## PF3D7_0505700 – Uncharacterized protein, Plasmodium falciparum

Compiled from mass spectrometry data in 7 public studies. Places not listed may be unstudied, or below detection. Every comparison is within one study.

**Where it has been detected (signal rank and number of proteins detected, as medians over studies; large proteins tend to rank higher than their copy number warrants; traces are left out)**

gametocytes; #240 of 4300 (1 study)
cultured cells; #840 of 3800 (2 studies, 720 to 970)
stage V gametocytes; #1200 of 2300 (1 study)
asexual blood stage (Plasmodium falciparum with Homo sapiens); #2500 of 5900 (1 study)
cultured cells (Plasmodium falciparum with Homo sapiens); #1700 of 2500 (1 study)

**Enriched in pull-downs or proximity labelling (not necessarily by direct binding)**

streptavidin pull-downs from Plasmodium falciparum 3D7 blood-stage parasites expressing 2xFKBP-PfVAP and FRB-miniTurbo; rapalog-induced miniTurbo recruitment to PfVAP vs no rapalog: 4.5-fold (n=3)
streptavidin pull-downs from Plasmodium falciparum PfPhIL1-BirA-GFP blood-stage parasites vs streptavidin pull-downs from Plasmodium falciparum 3D7 blood-stage parasites; PhIL1-BirA-GFP with biotin vs wild-type 3D7 with biotin: 4.1-fold (n=2)